# Pygopus family PHD finger 2 (PYGO2) in Chlorocebus sabaeus

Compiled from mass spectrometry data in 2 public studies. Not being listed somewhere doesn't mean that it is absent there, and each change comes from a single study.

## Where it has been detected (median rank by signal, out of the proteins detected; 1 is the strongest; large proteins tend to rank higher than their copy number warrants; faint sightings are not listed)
- Vero E6 cells | no. 2400 of 6100 (1 study)
- Vero E6 cells (Chlorocebus sabaeus with Severe acute respiratory syndrome coronavirus 2) | no. 2500 of 6100 (1 study)
- COS-7 cells | no. 4700 of 7900 (1 study)